Proteome of human embryonic stem cell-derived pancreatic progenitors (HUES8, day 13) [1-502 of 6025]

The human embryonic stem cell line HUES8 was guided through a stepwise in vitro differentiation toward pancreas and harvested at day 13, the pancreatic progenitor stage. These progenitors are an early multipotent population that can later give rise to ductal, acinar or endocrine cells. Whole-cell lysates were measured with isobaric tags.

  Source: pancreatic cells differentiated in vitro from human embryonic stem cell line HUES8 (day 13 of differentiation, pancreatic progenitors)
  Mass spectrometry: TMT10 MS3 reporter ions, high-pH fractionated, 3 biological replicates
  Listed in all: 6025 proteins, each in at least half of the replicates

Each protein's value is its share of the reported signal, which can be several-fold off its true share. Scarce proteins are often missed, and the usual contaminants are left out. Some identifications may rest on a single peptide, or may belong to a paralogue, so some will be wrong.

1. ACTG1 – Actin, cytoplasmic 2	2.1%
2. MYH9 – Myosin-9	1.4%
3. TUBA1B – Tubulin alpha-1B chain	1%
4. TUBB4B – Tubulin beta-4B chain	1%
5. KRT8 – Keratin, type II cytoskeletal 8	0.95%
6. HSPA8 – Heat shock cognate 71 kDa protein	0.87%
7. EEF1A1 – Elongation factor 1-alpha 1	0.82%
8. HSP90AB1 – Heat shock protein HSP 90-beta	0.74%
9. FLNA – Filamin-A	0.67%
10. HIST1H2BN	0.65%
11. HSP90B1 – Endoplasmin	0.58%
12. FLNB – Filamin-B	0.55%
13. VIM – Vimentin	0.52%
14. MYH10 – Myosin-10	0.5%
15. GAPDH – Glyceraldehyde-3-phosphate dehydrogenase	0.49%
16. ENO1 – Alpha-enolase	0.47%
17. EEF2 – Elongation factor 2	0.45%
18. PKM – Pyruvate kinase PKM	0.44%
19. KRT18 – Keratin, type I cytoskeletal 18	0.43%
20. NCL – Nucleolin	0.43%
21. EZR – Ezrin	0.4%
22. HSP90AA1 – Heat shock protein HSP 90-alpha	0.39%
23. DYNC1H1 – Cytoplasmic dynein 1 heavy chain 1	0.39%
24. PPIA – Peptidyl-prolyl cis-trans isomerase A	0.39%
25. KRT19 – Keratin, type I cytoskeletal 19	0.37%
26. HIST1H3A	0.37%
27. SPTBN1 – Spectrin beta chain, non-erythrocytic 1	0.36%
28. PDIA3 – Protein disulfide-isomerase A3	0.36%
29. PRKDC – DNA-dependent protein kinase catalytic subunit	0.35%
30. ACTN4 – Alpha-actinin-4	0.35%
31. SPTAN1 – Spectrin alpha chain, non-erythrocytic 1	0.35%
32. YWHAE – 14-3-3 protein epsilon	0.34%
33. HNRNPU – Heterogeneous nuclear ribonucleoprotein U	0.34%
34. HSPA5 – Endoplasmic reticulum chaperone BiP	0.34%
35. DSP – Desmoplakin	0.34%
36. P4HB – Protein disulfide-isomerase	0.33%
37. LDHB – L-lactate dehydrogenase B chain	0.33%
38. ANXA2 – Annexin A2	0.31%
39. DKFZp686J1372 – Epididymis luminal protein 189	0.31%
40. LMNB1 – Lamin-B1	0.31%
41. HNRNPM – Heterogeneous nuclear ribonucleoprotein M	0.31%
42. HIST1H4A	0.31%
43. PDIA4 – Protein disulfide-isomerase A4	0.3%
44. HNRNPD – Heterogeneous nuclear ribonucleoprotein D0	0.3%
45. PRDX1 – Peroxiredoxin-1	0.3%
46. HNRNPA2B1 – Heterogeneous nuclear ribonucleoproteins A2/B1	0.29%
47. VCP – Transitional endoplasmic reticulum ATPase	0.28%
48. SFPQ – Splicing factor, proline- and glutamine-rich	0.28%
49. YWHAZ – 14-3-3 protein zeta/delta	0.27%
50. H2AFX	0.27%
51. FASN – Fatty acid synthase	0.27%
52. TPI1 – Triosephosphate isomerase	0.27%
53. UBA1 – Ubiquitin-like modifier-activating enzyme 1	0.27%
54. PRDX2 – Peroxiredoxin-2	0.26%
55. STIP1 – Stress-induced-phosphoprotein 1	0.26%
56. ATP5A1	0.25%
57. HSPA9 – Stress-70 protein, mitochondrial	0.25%
58. AHNAK – Neuroblast differentiation-associated protein AHNAK	0.25%
59. TLN1 – Talin-1	0.24%
60. TRIM28 – Transcription intermediary factor 1-beta	0.24%
61. TAGLN2 – Transgelin-2	0.23%
62. SERPINH1 – Serpin H1	0.23%
63. PFN1 – Profilin-1	0.23%
64. PGK1 – Phosphoglycerate kinase 1	0.23%
65. PPIB – Peptidyl-prolyl cis-trans isomerase B	0.23%
66. HSPA1A – Heat shock 70 kDa protein 1A	0.23%
67. GANAB – Neutral alpha-glucosidase AB	0.22%
68. TKT – Transketolase	0.22%
69. HSPA4 – Heat shock 70 kDa protein 4	0.22%
70. VCL – Vinculin	0.22%
71. CCT8 – T-complex protein 1 subunit theta	0.21%
72. HSPD1 – 60 kDa heat shock protein, mitochondrial	0.21%
73. CALR – Calreticulin	0.21%
74. NONO – Non-POU domain-containing octamer-binding protein	0.21%
75. CALD1 – Caldesmon	0.21%
76. PARK7 – Parkinson disease protein 7	0.21%
77. IGF2BP1 – Insulin-like growth factor 2 mRNA-binding protein 1	0.21%
78. PABPC1 – Polyadenylate-binding protein 1	0.2%
79. HYOU1 – Hypoxia up-regulated protein 1	0.2%
80. PARP1 – Poly [ADP-ribose] polymerase 1	0.2%
81. CCT5 – T-complex protein 1 subunit epsilon	0.2%
82. HNRNPA3 – Heterogeneous nuclear ribonucleoprotein A3	0.2%
83. FSCN1 – Fascin	0.2%
84. IDH1 – Isocitrate dehydrogenase [NADP] cytoplasmic	0.2%
85. NASP – Nuclear autoantigenic sperm protein	0.19%
86. RAN – GTP-binding nuclear protein Ran	0.19%
87. HNRNPC – Heterogeneous nuclear ribonucleoproteins C1/C2	0.19%
88. TPM4 – Tropomyosin alpha-4 chain	0.19%
89. DHX9 – ATP-dependent RNA helicase A	0.19%
90. CLTC – Clathrin heavy chain 1	0.19%
91. SYNCRIP – Heterogeneous nuclear ribonucleoprotein Q	0.18%
92. PGD – 6-phosphogluconate dehydrogenase, decarboxylating	0.18%
93. XRCC5 – X-ray repair cross-complementing protein 5	0.18%
94. HNRNPA1 – Heterogeneous nuclear ribonucleoprotein A1	0.18%
95. GSTP1 – Glutathione S-transferase P	0.18%
96. ILF3 – Interleukin enhancer-binding factor 3	0.18%
97. CKB – Creatine kinase B-type	0.17%
98. MYL6 – Myosin light polypeptide 6	0.17%
99. DDX5 – Probable ATP-dependent RNA helicase DDX5	0.17%
100. XRCC6 – X-ray repair cross-complementing protein 6	0.17%
101. STMN1 – Stathmin	0.17%
102. AHCY – Adenosylhomocysteinase	0.17%
103. TPM1 – Tropomyosin alpha-1 chain	0.17%
104. UCHL1 – Ubiquitin carboxyl-terminal hydrolase isozyme L1	0.17%
105. GDI2 – Rab GDP dissociation inhibitor beta	0.17%
106. RRBP1 – Ribosome-binding protein 1	0.16%
107. HNRNPL – Heterogeneous nuclear ribonucleoprotein L	0.16%
108. EIF5A – Eukaryotic translation initiation factor 5A-1	0.16%
109. FUS – RNA-binding protein FUS	0.16%
110. CFL1 – Cofilin-1	0.16%
111. HNRNPK – Heterogeneous nuclear ribonucleoprotein K	0.16%
112. PLEC – Plectin	0.16%
113. HNRNPA0 – Heterogeneous nuclear ribonucleoprotein A0	0.16%
114. PCBP1 – Poly(rC)-binding protein 1	0.16%
115. RPLP0 – Large ribosomal subunit protein uL10	0.16%
116. SET – Protein SET	0.16%
117. EIF4A1 – Eukaryotic initiation factor 4A-I	0.15%
118. HSPE1 – 10 kDa heat shock protein, mitochondrial	0.15%
119. STAT1 – Signal transducer and activator of transcription 1-alpha/beta	0.15%
120. TAGLN – Transgelin	0.15%
121. RPS3 – Small ribosomal subunit protein uS3	0.14%
122. EEF1G – Elongation factor 1-gamma	0.14%
123. PRKCSH – Glucosidase 2 subunit beta	0.14%
124. PCNA – Proliferating cell nuclear antigen	0.14%
125. NUMA1 – Nuclear mitotic apparatus protein 1	0.14%
126. TALDO1 – Transaldolase	0.14%
127. KHSRP – Far upstream element-binding protein 2	0.14%
128. RPL4 – Large ribosomal subunit protein uL4	0.14%
129. NPEPPS – Puromycin-sensitive aminopeptidase	0.14%
130. PSAP – Prosaposin	0.14%
131. MDH1 – Malate dehydrogenase, cytoplasmic	0.14%
132. PRDX6 – Peroxiredoxin-6	0.14%
133. SMC3 – Structural maintenance of chromosomes protein 3	0.14%
134. DDX17 – Probable ATP-dependent RNA helicase DDX17	0.14%
135. RPS3A – Small ribosomal subunit protein eS1	0.13%
136. WDR1 – WD repeat-containing protein 1	0.13%
137. ACTC1 – Actin, alpha cardiac muscle 1	0.13%
138. CCT7 – T-complex protein 1 subunit eta	0.13%
139. CCT4 – T-complex protein 1 subunit delta	0.13%
140. CTSD – Cathepsin D	0.13%
141. GNB2L1	0.13%
142. PHGDH – D-3-phosphoglycerate dehydrogenase	0.13%
143. CAP1 – Adenylyl cyclase-associated protein 1	0.13%
144. TPR – Nucleoprotein TPR	0.13%
145. RPL3 – Large ribosomal subunit protein uL3	0.13%
146. SND1 – Staphylococcal nuclease domain-containing protein 1	0.13%
147. ST13 – Hsc70-interacting protein	0.13%
148. ALDOA – Fructose-bisphosphate aldolase A	0.13%
149. TUBB – Tubulin beta chain	0.13%
150. SRSF1 – Serine/arginine-rich splicing factor 1	0.13%
151. CCT2 – T-complex protein 1 subunit beta	0.13%
152. TCP1 – T-complex protein 1 subunit alpha	0.13%
153. CCT3 – T-complex protein 1 subunit gamma	0.13%
154. RPS19 – Small ribosomal subunit protein eS19	0.13%
155. RPS12 – Small ribosomal subunit protein eS12	0.12%
156. ATP5B	0.12%
157. ADH5 – Alcohol dehydrogenase class-3	0.12%
158. CAND1 – Cullin-associated NEDD8-dissociated protein 1	0.12%
159. RPL6 – Large ribosomal subunit protein eL6	0.12%
160. LMNB2 – Lamin-B2	0.12%
161. CTNNA1 – Catenin alpha-1	0.12%
162. RPSA – Small ribosomal subunit protein uS2	0.12%
163. SORD – Sorbitol dehydrogenase	0.12%
164. PPP2R1A – Serine/threonine-protein phosphatase 2A 65 kDa regulatory subunit A alpha isoform	0.12%
165. DDX39B – Spliceosome RNA helicase DDX39B	0.12%
166. CNN3 – Calponin-3	0.12%
167. DBN1 – Drebrin	0.12%
168. EPRS	0.11%
169. DPYSL2 – Dihydropyrimidinase-related protein 2	0.11%
170. TUBB3 – Tubulin beta-3 chain	0.11%
171. HNRNPR – Heterogeneous nuclear ribonucleoprotein R	0.11%
172. RTCB – RNA-splicing ligase RtcB homolog	0.11%
173. UBE2N – Ubiquitin-conjugating enzyme E2 N	0.11%
174. EIF3A – Eukaryotic translation initiation factor 3 subunit A	0.11%
175. HIST1H1E	0.11%
176. LRPPRC – Leucine-rich PPR motif-containing protein, mitochondrial	0.11%
177. HDLBP – Vigilin	0.11%
178. CCT6A – T-complex protein 1 subunit zeta	0.11%
179. ALDH7A1 – Alpha-aminoadipic semialdehyde dehydrogenase	0.11%
180. SSB – Lupus La protein	0.11%
181. SNRNP200 – U5 small nuclear ribonucleoprotein 200 kDa helicase	0.11%
182. CSE1L – Exportin-2	0.11%
183. PDIA6 – Protein disulfide-isomerase A6	0.11%
184. HNRNPDL – Heterogeneous nuclear ribonucleoprotein D-like	0.11%
185. ANXA3 – Annexin A3	0.11%
186. RPL5 – Large ribosomal subunit protein uL18	0.11%
187. KIF5B – Kinesin-1 heavy chain	0.11%
188. RPL13A – Large ribosomal subunit protein uL13	0.11%
189. NPM1 – Nucleophosmin	0.1%
190. PRPF8 – Pre-mRNA-processing-splicing factor 8	0.1%
191. SRSF3 – Serine/arginine-rich splicing factor 3	0.1%
192. OLA1 – Obg-like ATPase 1	0.1%
193. KPNB1 – Importin subunit beta-1	0.1%
194. KTN1 – Kinectin	0.1%
195. COPA – Coatomer subunit alpha	0.1%
196. MDH2 – Malate dehydrogenase, mitochondrial	0.1%
197. FN1 – Fibronectin	0.1%
198. SEPTIN2 – Septin-2	0.1%
199. DDAH2 – Putative hydrolase DDAH2	0.1%
200. SEPTIN7 – Septin-7	0.1%
201. PDCD6IP – Programmed cell death 6-interacting protein	0.099%
202. RPS2 – Small ribosomal subunit protein uS5	0.099%
203. AP2B1 – AP-2 complex subunit beta	0.098%
204. TPT1 – Translationally-controlled tumor protein	0.098%
205. MACF1	0.098%
206. HINT1 – Adenosine 5'-monophosphoramidase HINT1	0.098%
207. ACLY – ATP-citrate synthase	0.097%
208. MATR3 – Matrin-3	0.097%
209. PGAM1 – Phosphoglycerate mutase 1	0.095%
210. RPL12 – Large ribosomal subunit protein uL11	0.095%
211. NUDC – Nuclear migration protein nudC	0.095%
212. SRP9 – Signal recognition particle 9 kDa protein	0.094%
213. RPS4X – Small ribosomal subunit protein eS4, X isoform	0.093%
214. RPL7 – Large ribosomal subunit protein uL30	0.093%
215. PTBP1 – Polypyrimidine tract-binding protein 1	0.093%
216. MYO1B – Unconventional myosin-Ib	0.093%
217. DDX3X – ATP-dependent RNA helicase DDX3X	0.093%
218. MAPRE1 – Microtubule-associated protein RP/EB family member 1	0.093%
219. PA2G4 – Proliferation-associated protein 2G4	0.093%
220. EEF1D – Elongation factor 1-delta	0.092%
221. CKAP4 – Cytoskeleton-associated protein 4	0.091%
222. FUBP1 – Far upstream element-binding protein 1	0.091%
223. HNRNPH1 – Heterogeneous nuclear ribonucleoprotein H	0.09%
224. CAPZB – F-actin-capping protein subunit beta	0.09%
225. PSMA1 – Proteasome subunit alpha type-1	0.09%
226. LASP1 – LIM and SH3 domain protein 1	0.089%
227. TBCA – Tubulin-specific chaperone A	0.089%
228. UGDH – UDP-glucose 6-dehydrogenase	0.089%
229. RALY – RNA-binding protein Raly	0.088%
230. PSMA3 – Proteasome subunit alpha type-3	0.087%
231. GLO1 – Lactoylglutathione lyase	0.086%
232. DHX15 – ATP-dependent RNA helicase DHX15	0.085%
233. CGN – Cingulin	0.085%
234. RCC2 – Protein RCC2	0.085%
235. PSMD2 – 26S proteasome non-ATPase regulatory subunit 2	0.085%
236. RPL7A – Large ribosomal subunit protein eL8	0.084%
237. PSMA6 – Proteasome subunit alpha type-6	0.083%
238. COPB2 – Coatomer subunit beta'	0.083%
239. MSN – Moesin	0.083%
240. CTSB – Cathepsin B	0.082%
241. AKR1B1 – Aldo-keto reductase family 1 member B1	0.081%
242. RPL10 – Large ribosomal subunit protein uL16	0.081%
243. IDH2 – Isocitrate dehydrogenase [NADP], mitochondrial	0.081%
244. LDHA – L-lactate dehydrogenase A chain	0.081%
245. CNN2 – Calponin-2	0.081%
246. CBX3 – Chromobox protein homolog 3	0.08%
247. UBA2 – SUMO-activating enzyme subunit 2	0.08%
248. RBP1 – Retinol-binding protein 1	0.08%
249. DARS	0.079%
250. HSPH1 – Heat shock protein 105 kDa	0.079%
251. YWHAG – 14-3-3 protein gamma	0.079%
252. SF3B3 – Splicing factor 3B subunit 3	0.079%
253. HNRNPAB – Heterogeneous nuclear ribonucleoprotein A/B	0.079%
254. IGF2BP3 – Insulin-like growth factor 2 mRNA-binding protein 3	0.079%
255. SNRNP70 – U1 small nuclear ribonucleoprotein 70 kDa	0.078%
256. HEXB – Beta-hexosaminidase subunit beta	0.078%
257. CLIC1 – Chloride intracellular channel protein 1	0.078%
258. H2AFV	0.078%
259. IQGAP1 – Ras GTPase-activating-like protein IQGAP1	0.077%
260. HNRNPF – Heterogeneous nuclear ribonucleoprotein F	0.077%
261. SMC1A – Structural maintenance of chromosomes protein 1A	0.077%
262. GPI – Glucose-6-phosphate isomerase	0.077%
263. DDB1 – DNA damage-binding protein 1	0.077%
264. PSMD1 – 26S proteasome non-ATPase regulatory subunit 1	0.076%
265. ANXA5 – Annexin A5	0.076%
266. RANBP2 – E3 SUMO-protein ligase RanBP2	0.076%
267. ARCN1 – Coatomer subunit delta	0.076%
268. RPLP2 – Large ribosomal subunit protein P2	0.076%
269. TAF15 – TATA-binding protein-associated factor 2N	0.075%
270. EIF4A3 – Eukaryotic initiation factor 4A-III	0.075%
271. PPA1 – Inorganic pyrophosphatase	0.075%
272. PHB2 – Prohibitin-2	0.075%
273. GTF2I – General transcription factor II-I	0.075%
274. YWHAQ – 14-3-3 protein theta	0.075%
275. RPL13 – Large ribosomal subunit protein eL13	0.074%
276. CTNNB1 – Catenin beta-1	0.074%
277. PSIP1 – PC4 and SFRS1-interacting protein	0.074%
278. HMGB2 – High mobility group protein B2	0.074%
279. MAP4 – Microtubule-associated protein 4	0.074%
280. MTHFD1 – C-1-tetrahydrofolate synthase, cytoplasmic	0.073%
281. SF3B2 – Splicing factor 3B subunit 2	0.073%
282. SAE1 – SUMO-activating enzyme subunit 1	0.073%
283. XPO1 – Exportin-1	0.072%
284. ANP32A – Acidic leucine-rich nuclear phosphoprotein 32 family member A	0.072%
285. RPL32 – Large ribosomal subunit protein eL32	0.072%
286. AARS	0.072%
287. ACTN1 – Alpha-actinin-1	0.072%
288. PTGES3 – Prostaglandin E synthase 3	0.072%
289. DSTN – Destrin	0.072%
290. SUMO2 – Small ubiquitin-related modifier 2	0.071%
291. CBX5 – Chromobox protein homolog 5	0.071%
292. RARS	0.071%
293. HMGB1 – High mobility group protein B1	0.071%
294. TUFM – Elongation factor Tu, mitochondrial	0.07%
295. RPS11 – Small ribosomal subunit protein uS17	0.07%
296. SUPT16H – FACT complex subunit SPT16	0.07%
297. GSN – Gelsolin	0.07%
298. CSDE1 – Cold shock domain-containing protein E1	0.069%
299. CALU – Calumenin	0.069%
300. RPL8 – Large ribosomal subunit protein uL2	0.069%
301. ELAVL1 – ELAV-like protein 1	0.069%
302. HIST2H2BE	0.069%
303. PSMC3 – 26S proteasome regulatory subunit 6A	0.069%
304. PSMA7 – Proteasome subunit alpha type-7	0.069%
305. RPL23A – Large ribosomal subunit protein uL23	0.068%
306. SMARCA5 – SWI/SNF-related matrix-associated actin-dependent regulator of chromatin subfamily A member 5	0.068%
307. RAD50 – DNA repair protein RAD50	0.068%
308. PSMC6 – 26S proteasome regulatory subunit 10B	0.068%
309. MYH14 – Myosin-14	0.067%
310. SMARCC1 – SWI/SNF complex subunit SMARCC1	0.067%
311. PYGB – Glycogen phosphorylase, brain form	0.067%
312. RUVBL2 – RuvB-like 2	0.066%
313. RBMX – RNA-binding motif protein, X chromosome	0.066%
314. HDGF – Hepatoma-derived growth factor	0.066%
315. EFTUD2 – 116 kDa U5 small nuclear ribonucleoprotein component	0.066%
316. IGF2R – Cation-independent mannose-6-phosphate receptor	0.066%
317. RPS15A – Small ribosomal subunit protein uS8	0.066%
318. RPS6 – Small ribosomal subunit protein eS6	0.066%
319. APEX1 – DNA repair nuclease/redox regulator APEX1	0.066%
320. NME1-NME2	0.066%
321. CORO1C – Coronin-1C	0.065%
322. DDX1 – ATP-dependent RNA helicase DDX1	0.065%
323. SNRPD2 – Small nuclear ribonucleoprotein Sm D2	0.065%
324. HNRNPUL2 – Heterogeneous nuclear ribonucleoprotein U-like protein 2	0.064%
325. ACTR3 – Actin-related protein 3	0.064%
326. ANXA6 – Annexin A6	0.064%
327. SRSF9 – Serine/arginine-rich splicing factor 9	0.064%
328. SH3BGRL3 – SH3 domain-binding glutamic acid-rich-like protein 3	0.064%
329. MANF – Mesencephalic astrocyte-derived neurotrophic factor	0.064%
330. GLOD4 – Glyoxalase domain-containing protein 4	0.064%
331. RPL10A – Large ribosomal subunit protein uL1	0.063%
332. GSTO1 – Glutathione S-transferase omega-1	0.063%
333. VAT1 – Synaptic vesicle membrane protein VAT-1 homolog	0.063%
334. LARS	0.062%
335. PAICS – Bifunctional phosphoribosylaminoimidazole carboxylase/phosphoribosylaminoimidazole succinocarboxamide synthetase	0.062%
336. PEBP1 – Phosphatidylethanolamine-binding protein 1	0.062%
337. MCM3 – DNA replication licensing factor MCM3	0.062%
338. ACTR2 – Actin-related protein 2	0.062%
339. PHB	0.062%
340. TOP2B – DNA topoisomerase 2-beta	0.061%
341. PSMD11 – 26S proteasome non-ATPase regulatory subunit 11	0.061%
342. ARPC2 – Actin-related protein 2/3 complex subunit 2	0.061%
343. ECHS1 – Enoyl-CoA hydratase, mitochondrial	0.061%
344. NUTF2 – Nuclear transport factor 2	0.061%
345. TJP1 – Tight junction protein 1	0.061%
346. CCAR2 – Cell cycle and apoptosis regulator protein 2	0.061%
347. RCN2 – Reticulocalbin-2	0.061%
348. LUC7L2 – Putative RNA-binding protein Luc7-like 2	0.061%
349. ERH – Enhancer of rudimentary homolog	0.061%
350. RUVBL1 – RuvB-like 1	0.061%
351. KHDRBS1 – KH domain-containing, RNA-binding, signal transduction-associated protein 1	0.061%
352. KARS	0.06%
353. EIF4G1 – Eukaryotic translation initiation factor 4 gamma 1	0.06%
354. SF3B1 – Splicing factor 3B subunit 1	0.06%
355. HADHA – Trifunctional enzyme subunit alpha, mitochondrial	0.06%
356. RBBP7 – Histone-binding protein RBBP7	0.06%
357. TJP2 – Tight junction protein 2	0.06%
358. TUBA1C – Tubulin alpha-1C chain	0.06%
359. SEPTIN9 – Septin-9	0.06%
360. CHD4 – Chromodomain-helicase-DNA-binding protein 4	0.06%
361. PAPSS1 – Bifunctional 3'-phosphoadenosine 5'-phosphosulfate synthase 1	0.06%
362. FKBP4 – Peptidyl-prolyl cis-trans isomerase FKBP4	0.06%
363. RPS9 – Small ribosomal subunit protein uS4	0.059%
364. GLG1 – Golgi apparatus protein 1	0.059%
365. LTA4H – Leukotriene A-4 hydrolase	0.059%
366. MCM6 – DNA replication licensing factor MCM6	0.059%
367. EIF3C – Eukaryotic translation initiation factor 3 subunit C	0.059%
368. RPS8 – Small ribosomal subunit protein eS8	0.059%
369. SRRT – Serrate RNA effector molecule homolog	0.059%
370. RDX – Radixin	0.058%
371. UBE2I – SUMO-conjugating enzyme UBC9	0.058%
372. ERP44 – Endoplasmic reticulum resident protein 44	0.058%
373. DCTN1 – Dynactin subunit 1	0.058%
374. SNRPN – Small nuclear ribonucleoprotein-associated protein N	0.058%
375. NES – Nestin	0.058%
376. MAT2A – S-adenosylmethionine synthase isoform type-2	0.058%
377. RAB1A – Ras-related protein Rab-1A	0.057%
378. MYO6 – Unconventional myosin-VI	0.057%
379. SLC25A6 – ADP/ATP translocase 3	0.057%
380. ANP32B – Acidic leucine-rich nuclear phosphoprotein 32 family member B	0.057%
381. RPL11 – Large ribosomal subunit protein uL5	0.057%
382. NAP1L4 – Nucleosome assembly protein 1-like 4	0.057%
383. RPL28 – Large ribosomal subunit protein eL28	0.056%
384. TXNDC5 – Thioredoxin domain-containing protein 5	0.056%
385. SAFB – Scaffold attachment factor B1	0.056%
386. MSH2 – DNA mismatch repair protein Msh2	0.056%
387. KLC1 – Kinesin light chain 1	0.056%
388. STRAP – Serine-threonine kinase receptor-associated protein	0.056%
389. RBM14 – RNA-binding protein 14	0.056%
390. UTRN – Utrophin	0.056%
391. S100A11 – Protein S100-A11	0.056%
392. PSAT1 – Phosphoserine aminotransferase	0.056%
393. FKBP3 – Peptidyl-prolyl cis-trans isomerase FKBP3	0.056%
394. LAMB1 – Laminin subunit beta-1	0.056%
395. PSMA4 – Proteasome subunit alpha type-4	0.056%
396. PFN2 – Profilin-2	0.056%
397. SSRP1 – FACT complex subunit SSRP1	0.055%
398. SARNP – SAP domain-containing ribonucleoprotein	0.055%
399. TMSB4X – Thymosin beta-4	0.055%
400. YARS	0.055%
401. GCN1L1	0.055%
402. FABP5 – Fatty acid-binding protein 5	0.055%
403. PSMC2 – 26S proteasome regulatory subunit 7	0.055%
404. LAMC1 – Laminin subunit gamma-1	0.055%
405. GSPT1 – Eukaryotic peptide chain release factor GTP-binding subunit ERF3A	0.055%
406. SHMT2 – Serine hydroxymethyltransferase, mitochondrial	0.054%
407. HNRNPUL1 – Heterogeneous nuclear ribonucleoprotein U-like protein 1	0.054%
408. YWHAH – 14-3-3 protein eta	0.054%
409. RPS18 – Small ribosomal subunit protein uS13	0.054%
410. RPS16 – Small ribosomal subunit protein uS9	0.054%
411. IMMT – MICOS complex subunit MIC60	0.053%
412. RAB11B – Ras-related protein Rab-11B	0.053%
413. MYL12A – Myosin regulatory light chain 12A	0.053%
414. TARS	0.053%
415. IPO5 – Importin-5	0.053%
416. EIF3B – Eukaryotic translation initiation factor 3 subunit B	0.053%
417. PSMC4 – 26S proteasome regulatory subunit 6B	0.053%
418. PSMD3 – 26S proteasome non-ATPase regulatory subunit 3	0.053%
419. SEC31A – Protein transport protein Sec31A	0.053%
420. SRSF6 – Serine/arginine-rich splicing factor 6	0.053%
421. CTTN – Src substrate cortactin	0.052%
422. UGGT1 – UDP-glucose:glycoprotein glucosyltransferase 1	0.052%
423. VIL1 – Villin-1	0.052%
424. DLD – Dihydrolipoyl dehydrogenase, mitochondrial	0.052%
425. ISYNA1 – Inositol-3-phosphate synthase 1	0.052%
426. PSMB5 – Proteasome subunit beta type-5	0.052%
427. ACAA2 – 3-ketoacyl-CoA thiolase, mitochondrial	0.052%
428. RPL30 – Large ribosomal subunit protein eL30	0.052%
429. TRA2B – Transformer-2 protein homolog beta	0.052%
430. CNDP2 – Cytosolic non-specific dipeptidase	0.052%
431. SEPTIN11 – Septin-11	0.052%
432. CLTA – Clathrin light chain A	0.052%
433. FH – Fumarate hydratase, mitochondrial	0.052%
434. TES – Testin	0.052%
435. DDX46 – Probable ATP-dependent RNA helicase DDX46	0.052%
436. RPN1 – Dolichyl-diphosphooligosaccharide--protein glycosyltransferase subunit 1	0.051%
437. GGH – Gamma-glutamyl hydrolase	0.051%
438. H2AFY2	0.051%
439. LAP3 – Cytosol aminopeptidase	0.051%
440. ATP1A1 – Sodium/potassium-transporting ATPase subunit alpha-1	0.05%
441. MCM7 – DNA replication licensing factor MCM7	0.05%
442. HUWE1 – E3 ubiquitin-protein ligase HUWE1	0.05%
443. PLS3 – Plastin-3	0.05%
444. UGP2 – UTP--glucose-1-phosphate uridylyltransferase	0.05%
445. TARDBP – TAR DNA-binding protein 43	0.05%
446. AKR1A1 – Aldo-keto reductase family 1 member A1	0.05%
447. GFPT1 – Glutamine--fructose-6-phosphate aminotransferase [isomerizing] 1	0.049%
448. RPL9 – Large ribosomal subunit protein uL6	0.049%
449. EPB41L2 – Band 4.1-like protein 2	0.049%
450. ERP29 – Endoplasmic reticulum resident protein 29	0.049%
451. NAP1L1 – Nucleosome assembly protein 1-like 1	0.049%
452. ALDH18A1 – Delta-1-pyrroline-5-carboxylate synthase	0.049%
453. ARHGDIA – Rho GDP-dissociation inhibitor 1	0.049%
454. PAFAH1B1 – Platelet-activating factor acetylhydrolase IB subunit beta	0.049%
455. RPA1 – Replication protein A 70 kDa DNA-binding subunit	0.049%
456. RPL21 – Large ribosomal subunit protein eL21	0.049%
457. U2AF2 – Splicing factor U2AF 65 kDa subunit	0.049%
458. PSMC5 – 26S proteasome regulatory subunit 8	0.049%
459. DECR1 – 2,4-dienoyl-CoA reductase [(3E)-enoyl-CoA-producing], mitochondrial	0.049%
460. PSMD13 – 26S proteasome non-ATPase regulatory subunit 13	0.048%
461. SARS	0.048%
462. CAPZA1 – F-actin-capping protein subunit alpha-1	0.048%
463. UPF1 – Regulator of nonsense transcripts 1	0.048%
464. PLD3 – 5'-3' exonuclease PLD3	0.048%
465. CDC37 – Hsp90 co-chaperone Cdc37	0.047%
466. API5 – Apoptosis inhibitor 5	0.047%
467. HIST1H1B	0.047%
468. TXN – Thioredoxin	0.047%
469. RPS17L	0.047%
470. G3BP1 – Ras GTPase-activating protein-binding protein 1	0.047%
471. OTUB1 – Ubiquitin thioesterase OTUB1	0.047%
472. RPL26 – Large ribosomal subunit protein uL24	0.047%
473. LYPLA2 – Acyl-protein thioesterase 2	0.047%
474. MCM2 – DNA replication licensing factor MCM2	0.047%
475. EEF1B2 – Elongation factor 1-beta	0.047%
476. RHOA – Transforming protein RhoA	0.047%
477. PSMC1 – 26S proteasome regulatory subunit 4	0.047%
478. RPS5 – Small ribosomal subunit protein uS7	0.047%
479. QARS	0.047%
480. HEXA – Beta-hexosaminidase subunit alpha	0.046%
481. PUF60 – Poly(U)-binding-splicing factor PUF60	0.046%
482. NIPSNAP1 – Protein NipSnap homolog 1	0.046%
483. MIF – Macrophage migration inhibitory factor	0.046%
484. MAP1B – Microtubule-associated protein 1B	0.046%
485. CTSC – Dipeptidyl peptidase 1	0.046%
486. USP7 – Ubiquitin carboxyl-terminal hydrolase 7	0.046%
487. BZW1 – eIF5-mimic protein 2	0.046%
488. ACO2 – Aconitate hydratase, mitochondrial	0.046%
489. CKAP5 – Cytoskeleton-associated protein 5	0.046%
490. RANGAP1 – Ran GTPase-activating protein 1	0.046%
491. SF3A1 – Splicing factor 3A subunit 1	0.046%
492. FLNC – Filamin-C	0.046%
493. IGF2BP2 – Insulin-like growth factor 2 mRNA-binding protein 2	0.046%
494. PABPC4 – Polyadenylate-binding protein 4	0.046%
495. HK1 – Hexokinase-1	0.045%
496. SRP14 – Signal recognition particle 14 kDa protein	0.045%
497. USP5 – Ubiquitin carboxyl-terminal hydrolase 5	0.045%
498. ATP5O	0.045%
499. DNAJC8 – DnaJ homolog subfamily C member 8	0.045%
500. DCTN2 – Dynactin subunit 2	0.045%
501. COPB1 – Coatomer subunit beta	0.045%
502. HNRNPH3 – Heterogeneous nuclear ribonucleoprotein H3	0.045%

Cytoskeletal proteins dominate the top of the list, with cytoplasmic actin, non-muscle myosins 9 and 10, tubulins and filamins most prominent. The simple epithelial keratins 8, 18 and 19 sit near the top alongside vimentin, which fits an epithelial progenitor population that still carries some mesenchymal character. The three replicates are repeats from a single embryonic stem cell line, so they come from one donor.